Nitrogen-limited (C/N 50) versus carbon-limited yeast chemostat proteome [1-394 of 1577]

Yeast chemostat cultures grown at a dilution rate of 0.2 per hour were limited either by glucose or by ammonium, here at a carbon-to-nitrogen ratio of 50 with glucose unchanged. Nitrogen shortage relieves nitrogen catabolite repression, inducing uptake and breakdown of alternative nitrogen sources. The excess glucose represses genes for using non-fermentable carbon.

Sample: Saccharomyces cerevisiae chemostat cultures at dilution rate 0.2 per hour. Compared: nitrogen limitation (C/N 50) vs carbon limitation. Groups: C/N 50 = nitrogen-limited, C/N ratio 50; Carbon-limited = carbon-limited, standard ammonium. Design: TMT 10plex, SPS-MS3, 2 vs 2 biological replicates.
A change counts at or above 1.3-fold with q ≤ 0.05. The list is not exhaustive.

Of 3240 proteins compared, 817 were higher and 760 lower in “C/N 50” than in “Carbon-limited”.

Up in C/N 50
Gene,Protein name,Factor,Consistent replicates
DAL5,Allantoate permease,120x,2/2
ASP3-4,L-asparaginase 2-4,94x,2/2
YKL069W,Free methionine-R-sulfoxide reductase,48x,2/2
DAL1,Allantoinase,47x,2/2
TPO4,Polyamine transporter 4,41x,2/2
DAL4,Allantoin permease,35x,2/2
PDC5,Pyruvate decarboxylase isozyme 2,30x,2/2
GAP1,General amino-acid permease GAP1,20x,2/2
DAL7,Malate synthase 2,19x,2/2
OPT2,Oligopeptide transporter 2,17x,2/2
MEP2,Ammonium transporter MEP2,16x,2/2
DIP5,Dicarboxylic amino acid permease,14x,2/2
VBA1,Vacuolar basic amino acid transporter 1,11x,2/2
YSP3,Subtilisin-like protease 3,11x,2/2
PST2,Protoplast secreted protein 2,11x,2/2
CPS1,Carboxypeptidase S,11x,2/2
DAL2,Allantoicase,11x,2/2
PTR2,Peptide transporter PTR2,10x,2/2
YMR090W,UPF0659 protein YMR090W,10x,2/2
YLR460C,Uncharacterized protein YLR460C,9.5x,2/2
PUT1,"Proline dehydrogenase, mitochondrial",9.3x,2/2
"DUR1,2",Urea amidolyase,9.1x,2/2
ARI1,NADPH-dependent aldehyde reductase ARI1,9x,2/2
MRH1,Protein MRH1,8.8x,2/2
YPT52,GTP-binding protein YPT52,8.7x,2/2
ECM33,Cell wall protein ECM33,8.5x,2/2
DLD2,D-2-hydroxyglutarate--pyruvate transhydrogenase DLD2,8.5x,2/2
DUR3,Urea active transporter,7.9x,2/2
RPL9A,Large ribosomal subunit protein uL6A,7.7x,2/2
AMD2,Probable amidase,7.7x,2/2
GIM5,Prefoldin subunit 5,6.9x,2/2
PHO13,4-nitrophenylphosphatase,6.5x,2/2
COQ9,"Ubiquinone biosynthesis protein COQ9, mitochondrial",6.1x,2/2
HXT4,Low-affinity glucose transporter HXT4,5.9x,2/2
PUT4,Proline-specific permease,5.7x,2/2
PET10,Protein PET10,5.5x,2/2
PDC1,Pyruvate decarboxylase isozyme 1,5.5x,2/2
SWP1,Dolichyl-diphosphooligosaccharide--protein glycosyltransferase subunit SWP1,5.3x,2/2
YHI9,Uncharacterized isomerase YHI9,5.2x,2/2
RPO26,"DNA-directed RNA polymerases I, II, and III subunit RPABC2",5.1x,2/2
AHP1,Peroxiredoxin AHP1,5.1x,2/2
PRO3,Pyrroline-5-carboxylate reductase,5x,2/2
YDL144C,Uncharacterized protein YDL144C,4.9x,2/2
AIM45,"Probable electron transfer flavoprotein subunit alpha, mitochondrial",4.9x,2/2
EIS1,Eisosome protein 1,4.9x,2/2
RPL9B,Large ribosomal subunit protein uL6B,4.9x,2/2
SSO2,Protein SSO2,4.7x,2/2
EMP24,Endosomal protein P24B,4.7x,2/2
YMR226C,NADP-dependent 3-hydroxy acid dehydrogenase,4.6x,2/2
GPP1,Glycerol-1-phosphate phosphohydrolase 1,4.6x,2/2
COX5B,"Cytochrome c oxidase subunit 5B, mitochondrial",4.6x,2/2
TOM5,Mitochondrial import receptor subunit TOM5,4.4x,2/2
TOS1,"Probable circularly permuted 1,3-beta-glucanase TOS1",4.4x,2/2
RSF2,Respiration factor 2,4.4x,2/2
PDC6,Pyruvate decarboxylase isozyme 3,4.3x,2/2
LCB3,Dihydrosphingosine 1-phosphate phosphatase LCB3,4.2x,2/2
YPT1,GTP-binding protein YPT1,4.2x,2/2
YLR126C,Putative glutamine amidotransferase YLR126C,4.2x,2/2
MRX3,MIOREX complex component 3,4.2x,2/2
BMH2,Protein BMH2,4.2x,2/2
SSO1,Protein SSO1,4.2x,2/2
CDC19,Pyruvate kinase 1,4.2x,2/2
PAA1,Polyamine N-acetyltransferase 1,4.1x,2/2
PRE1,Proteasome subunit beta type-4,4.1x,2/2
EXG1,"Glucan 1,3-beta-glucosidase I/II",4.1x,2/2
ERG10,Acetyl-CoA acetyltransferase,4.1x,2/2
COX2,Cytochrome c oxidase subunit 2,3.9x,2/2
YIR042C,Uncharacterized protein YIR042C,3.9x,2/2
TDH3,Glyceraldehyde-3-phosphate dehydrogenase 3,3.9x,2/2
AVT4,Vacuolar amino acid transporter 4,3.9x,2/2
RPS9A,Small ribosomal subunit protein uS4A,3.8x,2/2
PDB1,"Pyruvate dehydrogenase E1 component subunit beta, mitochondrial",3.7x,2/2
PSA1,Mannose-1-phosphate guanyltransferase,3.7x,2/2
YOR283W,Broad-specificity phosphatase YOR283W,3.7x,2/2
PDR15,ATP-dependent permease PDR15,3.6x,2/2
BUG1,Binder of USO1 and GRH1 protein 1,3.6x,2/2
RPS7A,Small ribosomal subunit protein eS7A,3.6x,2/2
PDI1,Protein disulfide-isomerase,3.6x,2/2
GLO4,"Hydroxyacylglutathione hydrolase, mitochondrial",3.6x,2/2
WTM1,Transcriptional modulator WTM1,3.6x,2/2
YKT6,Synaptobrevin homolog YKT6,3.6x,2/2
ERG20,Farnesyl pyrophosphate synthase,3.6x,2/2
CBS2,Cytochrome B translational activator CBS2,3.5x,2/2
VMA1,V-type proton ATPase catalytic subunit A,3.5x,2/2
GIM4,Prefoldin subunit 2,3.5x,2/2
SER3,D-3-phosphoglycerate dehydrogenase 1,3.5x,2/2
CDC55,Protein phosphatase PP2A regulatory subunit B,3.4x,2/2
MXR1,Peptide methionine sulfoxide reductase,3.4x,2/2
HTB2,Histone H2B.2,3.4x,2/2
NGK1,N-acetylglucosamine kinase,3.4x,2/2
RPS30B,Small ribosomal subunit protein eS30B,3.4x,2/2
YRB2,Ran-specific GTPase-activating protein 2,3.4x,2/2
OSH6,Oxysterol-binding protein homolog 6,3.4x,2/2
SVL3,Styryl dye vacuolar localization protein 3,3.3x,2/2
VMA6,V-type proton ATPase subunit d,3.3x,2/2
MNN1,"Alpha-1,3-mannosyltransferase MNN1",3.3x,2/2
SSA2,Heat shock protein SSA2,3.3x,2/2
DYN2,"Dynein light chain 1, cytoplasmic",3.3x,2/2
MTD1,Methylenetetrahydrofolate dehydrogenase [NAD(+)],3.2x,2/2
CKS1,Cyclin-dependent kinases regulatory subunit,3.2x,2/2
PGA3,Plasma membrane-associated coenzyme Q6 reductase PGA3,3.2x,2/2
ARF1,ADP-ribosylation factor 1,3.2x,2/2
YLR001C,FAS1 domain-containing protein YLR001C,3.2x,2/2
GRX8,Glutaredoxin-8,3.2x,2/2
BNA5,Kynureninase,3.2x,2/2
CBP4,Assembly factor CBP4,3.2x,2/2
RNR2,Ribonucleoside-diphosphate reductase small chain 1,3.1x,2/2
ARC1,tRNA-aminoacylation cofactor ARC1,3.1x,2/2
RPL34B,Large ribosomal subunit protein eL34B,3.1x,2/2
SBH1,Protein transport protein SBH1,3.1x,2/2
BUD6,Bud site selection protein 6,3.1x,2/2
PAN5,2-dehydropantoate 2-reductase,3x,2/2
PHO88,SRP-independent targeting protein 3,3x,2/2
YBL055C,Deoxyribonuclease Tat-D,3x,2/2
SPC3,Signal peptidase complex subunit 3,3x,2/2
YEH1,Sterol esterase 1,3x,2/2
RPE1,Ribulose-phosphate 3-epimerase,3x,2/2
YDR381C-A,Uncharacterized mitochondrial outer membrane protein YDR381C-A,3x,2/2
SST2,Protein SST2,2.9x,2/2
UBC7,Ubiquitin-conjugating enzyme E2 7,2.9x,2/2
SBH2,Protein transport protein SBH2,2.9x,2/2
AAH1,Adenine deaminase,2.9x,2/2
GTR2,GTP-binding protein GTR2,2.9x,2/2
LRG1,Rho-GTPase-activating protein LRG1,2.9x,2/2
PIS1,CDP-diacylglycerol--inositol 3-phosphatidyltransferase,2.9x,2/2
RPN11,Ubiquitin carboxyl-terminal hydrolase RPN11,2.9x,2/2
RPC40,DNA-directed RNA polymerases I and III subunit RPAC1,2.9x,2/2
RHO2,GTP-binding protein RHO2,2.9x,2/2
PRE8,Proteasome subunit alpha type-2,2.9x,2/2
RAD53,Serine/threonine-protein kinase RAD53,2.9x,2/2
VSB1,Vacuolar basic amino acid transporter VSB1,2.9x,2/2
YCP4,Flavoprotein-like protein YCP4,2.9x,2/2
RPS20,Small ribosomal subunit protein uS10,2.9x,2/2
HTB1,Histone H2B.1,2.8x,2/2
SMI1,Cell wall assembly regulator SMI1,2.8x,2/2
ERG8,Phosphomevalonate kinase,2.8x,2/2
APC5,Anaphase-promoting complex subunit 5,2.8x,2/2
PRE4,Proteasome subunit beta type-7,2.8x,2/2
CCL1,Cyclin CCL1,2.8x,2/2
MED2,Mediator of RNA polymerase II transcription subunit 2,2.8x,2/2
IFA38,Very-long-chain 3-oxoacyl-CoA reductase,2.8x,2/2
VID30,GID complex subunit 1,2.8x,2/2
PHD1,Putative transcription factor PHD1,2.8x,2/2
MEC3,DNA damage checkpoint control protein MEC3,2.7x,2/2
OSH7,Oxysterol-binding protein homolog 7,2.7x,2/2
NTF2,Nuclear transport factor 2,2.7x,2/2
ARO8,Aromatic/aminoadipate aminotransferase 1,2.7x,2/2
KTR4,Probable mannosyltransferase KTR4,2.7x,2/2
PUT2,"Delta-1-pyrroline-5-carboxylate dehydrogenase, mitochondrial",2.7x,2/2
AVT1,Vacuolar amino acid transporter 1,2.7x,2/2
YPR148C,Uncharacterized protein YPR148C,2.7x,2/2
NBR9,Endonuclease NBR9,2.7x,2/2
TOS7,Uncharacterized membrane protein TOS7,2.7x,2/2
OPI3,Phosphatidyl-N-methylethanolamine N-methyltransferase,2.7x,2/2
RSC6,Chromatin structure-remodeling complex protein RSC6,2.7x,2/2
PEP12,Syntaxin PEP12,2.7x,2/2
VRG4,GDP-mannose transporter 1,2.7x,2/2
RET2,Coatomer subunit delta,2.7x,2/2
OST1,Dolichyl-diphosphooligosaccharide--protein glycosyltransferase subunit 1,2.6x,2/2
FMP42,Protein FMP42,2.6x,2/2
RPS9B,Small ribosomal subunit protein uS4B,2.6x,2/2
GSP2,GTP-binding nuclear protein GSP2/CNR2,2.6x,2/2
PKC1,Protein kinase C-like 1,2.6x,2/2
VPH1,"V-type proton ATPase subunit a, vacuolar isoform",2.6x,2/2
CRP1,Cruciform DNA-recognizing protein 1,2.6x,2/2
GAD1,Glutamate decarboxylase,2.6x,2/2
GNA1,Glucosamine 6-phosphate N-acetyltransferase,2.6x,2/2
POR1,Non-selective voltage-gated ion channel 1,2.6x,2/2
ALD2,Aldehyde dehydrogenase [NAD(P)+] 1,2.6x,2/2
APE2,"Aminopeptidase 2, mitochondrial",2.6x,2/2
YPR089W,Dilute domain-containing protein YPR089W,2.6x,2/2
HSP42,Heat shock protein 42,2.6x,2/2
RMD5,E3 ubiquitin-protein ligase RMD5,2.6x,2/2
SKP2,F-box protein SKP2,2.6x,2/2
ARC19,Actin-related protein 2/3 complex subunit 4,2.6x,2/2
SFM1,Protein arginine N-methyltransferase SFM1,2.6x,2/2
DCS1,m7GpppX diphosphatase,2.6x,2/2
FMO1,Thiol-specific monooxygenase,2.6x,2/2
IST1,Vacuolar protein sorting-associated protein IST1,2.6x,2/2
SER33,D-3-phosphoglycerate dehydrogenase 2,2.6x,2/2
RNR4,Ribonucleoside-diphosphate reductase small chain 2,2.6x,2/2
GLN1,Glutamine synthetase,2.5x,2/2
ASC1,Small ribosomal subunit protein RACK1,2.5x,2/2
TAF9,SAGA complex/transcription factor TFIID complex subunit TAF9,2.5x,2/2
APE3,Aminopeptidase Y,2.5x,2/2
MIC12,MICOS complex subunit MIC12,2.5x,2/2
STV1,"V-type proton ATPase subunit a, Golgi isoform",2.5x,2/2
RSR1,Ras-related protein RSR1,2.5x,2/2
CRH1,Congo red hypersensitive protein 1,2.5x,2/2
YCT1,High affinity cysteine transporter,2.5x,2/2
HXT3,Low-affinity glucose transporter HXT3,2.5x,2/2
YGL082W,Uncharacterized protein YGL082W,2.5x,2/2
RDL2,"Thiosulfate sulfurtransferase RDL2, mitochondrial",2.5x,2/2
RPL1B,Large ribosomal subunit protein uL1B,2.5x,2/2
PAN1,Actin cytoskeleton-regulatory complex protein PAN1,2.4x,2/2
PRE5,Proteasome subunit alpha type-6,2.4x,2/2
UTR4,Enolase-phosphatase E1,2.4x,2/2

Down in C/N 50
Gene,Protein,Factor,Consistent replicates
ADH2,Alcohol dehydrogenase 2,140x,2/2
JEN1,Carboxylic acid transporter protein homolog,130x,2/2
ACS1,Acetyl-coenzyme A synthetase 1,87x,2/2
FDH1,Formate dehydrogenase 1,54x,2/2
YKL187C,Uncharacterized protein YKL187C,43x,2/2
FOX2,Peroxisomal hydratase-dehydrogenase-epimerase,35x,2/2
CTA1,Peroxisomal catalase A,25x,2/2
ICL2,Mitochondrial 2-methylisocitrate lyase ICL2,21x,2/2
ICL1,Isocitrate lyase,21x,2/2
YAT2,Carnitine O-acetyltransferase YAT2,18x,2/2
CIT3,"Citrate synthase 3, mitochondrial",18x,2/2
SFC1,Succinate/fumarate mitochondrial transporter,18x,2/2
IDP2,Isocitrate dehydrogenase [NADP] cytoplasmic,17x,2/2
SSA3,Heat shock protein SSA3,16x,2/2
ARO9,Aromatic amino acid aminotransferase 2,15x,2/2
POX1,Acyl-coenzyme A oxidase,13x,2/2
BAP2,Leu/Val/Ile amino-acid permease,10x,2/2
YAT1,Putative mitochondrial carnitine O-acetyltransferase,9.9x,2/2
ZPS1,Protein ZPS1,9.9x,2/2
HEF3,Elongation factor 3B,9.2x,2/2
TNA1,High-affinity nicotinic acid transporter,9.1x,2/2
CYB2,L-lactate dehydrogenase (cytochrome),9x,2/2
TKL2,Transketolase 2,8.6x,2/2
GPI2,Phosphatidylinositol N-acetylglucosaminyltransferase GPI2 subunit,8.3x,2/2
FAA2,Long-chain-fatty-acid--CoA ligase 2,7.7x,2/2
TY2B-LR1,Transposon Ty2-LR1 Gag-Pol polyprotein,7.4x,2/2
SNZ1,Pyridoxal 5'-phosphate synthase subunit SNZ1,7.4x,2/2
NQM1,Transaldolase NQM1,7.3x,2/2
ALD4,"Potassium-activated aldehyde dehydrogenase, mitochondrial",7.1x,2/2
PDH1,Probable 2-methylcitrate dehydratase,7x,2/2
CAT2,"Carnitine O-acetyltransferase, mitochondrial",6.9x,2/2
FMP45,SUR7 family protein FMP45,6.4x,2/2
LPX1,Peroxisomal membrane protein LPX1,6x,2/2
HSP26,Heat shock protein 26,5.6x,2/2
SUC2,Invertase 2,5.5x,2/2
CTR3,Copper transport protein CTR3,5.3x,2/2
SPS19,"Peroxisomal 2,4-dienoyl-CoA reductase SPS19 [(3E)-enoyl-CoA-producing]",5.3x,2/2
ACH1,Acetyl-CoA hydrolase,5x,2/2
FBP1,"Fructose-1,6-bisphosphatase",4.9x,2/2
YNL108C,Uncharacterized protein YNL108C,4.7x,2/2
OM14,Mitochondrial outer membrane protein OM14,4.5x,2/2
YRO2,Protein YRO2,4.4x,2/2
NDE2,"External NADH-ubiquinone oxidoreductase 2, mitochondrial",4.2x,2/2
IDP3,Isocitrate dehydrogenase [NADP],4.1x,2/2
TDH1,Glyceraldehyde-3-phosphate dehydrogenase 1,4.1x,2/2
YGP1,Protein YGP1,3.9x,2/2
ADH5,Alcohol dehydrogenase 5,3.9x,2/2
ERG1,Squalene epoxidase ERG1,3.9x,2/2
ECI1,"3,2-trans-enoyl-CoA isomerase",3.9x,2/2
ZRT1,Zinc-regulated transporter 1,3.8x,2/2
PRM4,Pheromone-regulated membrane protein 4,3.8x,2/2
INO1,Inositol-3-phosphate synthase,3.6x,2/2
HXT7,High-affinity hexose transporter HXT7,3.6x,2/2
LYP1,Lysine-specific permease,3.6x,2/2
RPL25,Large ribosomal subunit protein uL23,3.6x,2/2
ZTA1,Probable quinone oxidoreductase,3.5x,2/2
LAP3,"Cysteine proteinase 1, mitochondrial",3.4x,2/2
GND2,"6-phosphogluconate dehydrogenase, decarboxylating 2",3.4x,2/2
AGX1,Alanine--glyoxylate aminotransferase 1,3.3x,2/2
HXT2,High-affinity glucose transporter HXT2,3.2x,2/2
GUT2,"Glycerol-3-phosphate dehydrogenase, mitochondrial",3.2x,2/2
MSD1,"Aspartate--tRNA ligase, mitochondrial",3.2x,2/2
MRPS12,Small ribosomal subunit protein uS12m,3.2x,2/2
MSY1,"Tyrosine--tRNA ligase, mitochondrial",3.1x,2/2
BNA4,Kynurenine 3-monooxygenase,3.1x,2/2
PCS60,Oxalate--CoA ligase,3.1x,2/2
CCM1,Mitochondrial 15S rRNA processing factor CCM1,3x,2/2
DIC1,Mitochondrial dicarboxylate transporter,3x,2/2
SNZ3,Probable pyridoxal 5'-phosphate synthase subunit SNZ3,3x,2/2
ADR1,Regulatory protein ADR1,3x,2/2
BIO2,"Biotin synthase, mitochondrial",2.9x,2/2
NSR1,Nuclear localization sequence-binding protein,2.9x,2/2
GLO2,"Hydroxyacylglutathione hydrolase, cytoplasmic isozyme",2.9x,2/2
MID2,Cell wall integrity sensor MID2,2.9x,2/2
RNT1,Ribonuclease 3,2.9x,2/2
BNA2,"Indoleamine 2,3-dioxygenase",2.8x,2/2
SDH3,"Succinate dehydrogenase [ubiquinone] cytochrome b subunit, mitochondrial",2.8x,2/2
PLB2,Lysophospholipase 2,2.8x,2/2
FUM1,"Fumarate hydratase, mitochondrial",2.7x,2/2
MRP2,Small ribosomal subunit protein uS14m,2.7x,2/2
YMR310C,Putative methyltransferase YMR310C,2.7x,2/2
MAL32,Alpha-glucosidase MAL32,2.7x,2/2
COX11,"Cytochrome c oxidase assembly protein COX11, mitochondrial",2.7x,2/2
ECM19,Protein ECM19,2.6x,2/2
PEX11,Peroxisomal membrane protein PMP27,2.6x,2/2
YNR040W,Uncharacterized protein YNR040W,2.6x,2/2
PET309,Mitochondrial COX1 translation regulator PET309,2.6x,2/2
MRP21,Small ribosomal subunit protein bS21m,2.6x,2/2
MRPL22,Large ribosomal subunit protein uL22m,2.6x,2/2
SAH1,Adenosylhomocysteinase,2.6x,2/2
BOL1,BolA-like protein 1,2.6x,2/2
GEP3,"Genetic interactor of prohibitins 3, mitochondrial",2.6x,2/2
YNL194C,Uncharacterized plasma membrane protein YNL194C,2.6x,2/2
RPL37A,Large ribosomal subunit protein eL37A,2.6x,2/2
PXA2,Peroxisomal long-chain fatty acid import protein 1,2.6x,2/2
ISA1,Iron-sulfur assembly protein 1,2.6x,2/2
PCK1,Phosphoenolpyruvate carboxykinase (ATP),2.6x,2/2
IBA57,"Iron-sulfur cluster assembly factor IBA57, mitochondrial",2.5x,2/2
ATG2,Autophagy-related protein 2,2.5x,2/2
IMG1,Large ribosomal subunit protein bL19m,2.5x,2/2
AIM39,"Altered inheritance of mitochondria protein 39, mitochondrial",2.5x,2/2
MRPS16,Small ribosomal subunit protein bS16m,2.5x,2/2
MRP10,Small ribosomal subunit protein mS37,2.5x,2/2
RSM7,Small ribosomal subunit protein uS7m,2.5x,2/2
MDM38,Mitochondrial distribution and morphology protein 38,2.5x,2/2
FUI1,Uridine permease,2.5x,2/2
NAM9,Small ribosomal subunit protein uS4m,2.4x,2/2
DOG2,2-deoxyglucose-6-phosphate phosphatase 2,2.4x,2/2
MSC6,"Meiotic sister-chromatid recombination protein 6, mitochondrial",2.4x,2/2
RPL37B,Large ribosomal subunit protein eL37B,2.4x,2/2
RPO41,"DNA-directed RNA polymerase, mitochondrial",2.4x,2/2
IMA4,"Oligo-1,6-glucosidase IMA4",2.3x,2/2
FYV7,rRNA-processing protein FYV7,2.3x,2/2
MIC10,MICOS complex subunit MIC10,2.3x,2/2
MDH3,"Malate dehydrogenase, peroxisomal",2.3x,2/2
RPL33A,Large ribosomal subunit protein eL33A,2.3x,2/2
MET17,Homocysteine/cysteine synthase,2.3x,2/2
MRPL23,Large ribosomal subunit protein uL13m,2.3x,2/2
HMT1,Protein arginine N-methyltransferase 1,2.3x,2/2
SSU1,Sulfite efflux pump SSU1,2.3x,2/2
RML2,Large ribosomal subunit protein uL2m,2.3x,2/2
YNK1,Nucleoside diphosphate kinase,2.3x,2/2
SHY1,Cytochrome oxidase assembly protein SHY1,2.3x,2/2
MRPL6,Large ribosomal subunit protein uL6m,2.3x,2/2
LPD1,"Dihydrolipoyl dehydrogenase, mitochondrial",2.3x,2/2
RLP24,Ribosome biogenesis protein RLP24,2.3x,2/2
CRC1,Mitochondrial carnitine carrier,2.3x,2/2
HEM13,Oxygen-dependent coproporphyrinogen-III oxidase,2.3x,2/2
MRPL19,Large ribosomal subunit protein uL11m,2.3x,2/2
YAE1,Protein YAE1,2.3x,2/2
CAR2,Ornithine aminotransferase,2.3x,2/2
HIP1,Histidine permease,2.3x,2/2
CYC1,Cytochrome c isoform 1,2.3x,2/2
PUF3,mRNA-binding protein PUF3,2.2x,2/2
FMC1,"ATP synthase assembly factor FMC1, mitochondrial",2.2x,2/2
RPS29A,Small ribosomal subunit protein uS14A,2.2x,2/2
GUT1,Glycerol kinase,2.2x,2/2
HXT5,Probable glucose transporter HXT5,2.2x,2/2
LEU4,2-isopropylmalate synthase,2.2x,2/2
CRG1,Probable S-adenosylmethionine-dependent methyltransferase CRG1,2.2x,2/2
MIC26,MICOS subunit MIC26,2.2x,2/2
MSR1,"Arginine--tRNA ligase, mitochondrial",2.2x,2/2
ENP1,Essential nuclear protein 1,2.2x,2/2
CBT1,Cytochrome b termination protein 1,2.2x,2/2
PSK2,Serine/threonine-protein kinase PSK2,2.2x,2/2
UTP13,U3 small nucleolar RNA-associated protein 13,2.2x,2/2
SCD6,Protein SCD6,2.1x,2/2
UTP7,U3 small nucleolar RNA-associated protein 7,2.1x,2/2
CAT8,Regulatory protein CAT8,2.1x,2/2
HMX1,Heme-binding protein HMX1,2.1x,2/2
RPL33B,Large ribosomal subunit protein eL33B,2.1x,2/2
TIM17,Mitochondrial import inner membrane translocase subunit TIM17,2.1x,2/2
PEX2,Peroxisomal biogenesis factor 2,2.1x,2/2
AGP2,General amino acid permease AGP2,2.1x,2/2
ERG4,Delta(24(24(1)))-sterol reductase ERG4,2.1x,2/2
NAF1,H/ACA ribonucleoprotein complex non-core subunit NAF1,2.1x,2/2
BI4,Intron-encoded RNA maturase bI4,2.1x,2/2
SEC13,Protein transport protein SEC13,2.1x,2/2
ERG2,C-8 sterol isomerase ERG2,2.1x,2/2
MSH1,"DNA mismatch repair protein MSH1, mitochondrial",2.1x,2/2
MTO1,Mitochondrial translation optimization protein 1,2.1x,2/2
RPL18A,Large ribosomal subunit protein eL18A,2.1x,2/2
SMF1,Manganese transporter SMF1,2.1x,2/2
MCA1,Metacaspase-1,2.1x,2/2
HXK1,Hexokinase-1,2.1x,2/2
RIO1,Serine/threonine-protein kinase RIO1,2.1x,2/2
ARX1,Probable metalloprotease ARX1,2.1x,2/2
SEN34,tRNA-splicing endonuclease subunit SEN34,2.1x,2/2
HIS3,Imidazoleglycerol-phosphate dehydratase,2.1x,2/2
RPL14A,Large ribosomal subunit protein eL14A,2.1x,2/2
MPP10,U3 small nucleolar RNA-associated protein MPP10,2.1x,2/2
MRPL24,Large ribosomal subunit protein bL28m,2.1x,2/2
CIR2,"Probable electron transfer flavoprotein-ubiquinone oxidoreductase, mitochondrial",2.1x,2/2
SUV3,"ATP-dependent RNA helicase SUV3, mitochondrial",2.1x,2/2
PET127,Putative mitochondrial translation system component PET127,2.1x,2/2
TRM7,tRNA (cytidine(32)/guanosine(34)-2'-O)-methyltransferase,2x,2/2
IMG2,Large ribosomal subunit protein mL49,2x,2/2
COX20,"Cytochrome c oxidase assembly protein COX20, mitochondrial",2x,2/2
INA22,Inner membrane assembly complex subunit 22,2x,2/2
MRPL28,Large ribosomal subunit protein mL40,2x,2/2
NAR1,Cytosolic Fe-S cluster assembly factor NAR1,2x,2/2
MDH2,"Malate dehydrogenase, cytoplasmic",2x,2/2
TUF1,"Elongation factor Tu, mitochondrial",2x,2/2
REH1,Cytoplasmic 60S subunit biogenesis factor REH1,2x,2/2
PPM1,Leucine carboxyl methyltransferase 1,2x,2/2
ADH6,NADP-dependent alcohol dehydrogenase 6,2x,2/2
SEC20,Protein transport protein SEC20,2x,2/2
FMP25,"Protein FMP25, mitochondrial",2x,2/2
YLR297W,Uncharacterized vacuolar protein YLR297W,2x,2/2
EMI2,Putative glucokinase-2,2x,2/2
GPD2,"Glycerol-3-phosphate dehydrogenase [NAD(+)] 2, mitochondrial",2x,2/2
URA7,CTP synthase 1,2x,2/2
LOC1,60S ribosomal subunit assembly/export protein LOC1,2x,2/2
ERV1,Mitochondrial FAD-linked sulfhydryl oxidase ERV1,2x,2/2
MRP20,Large ribosomal subunit protein uL23m,2x,2/2
ITR2,Myo-inositol transporter 2,2x,2/2
BUR6,Negative cofactor 2 complex subunit alpha,2x,2/2

Allantoin, urea and proline catabolism (DAL genes, DUR1,2, PUT1), proteases such as the vacuolar carboxypeptidase CPS1 and YSP3, and nitrogen transporters are strongly raised. The decreases are dominated by glucose-repressed metabolism: ADH2, ACS1, JEN1, isocitrate lyases, CIT3, IDP2 and peroxisomal fatty-acid oxidation (FOX2, POX1, FAA2, CTA1).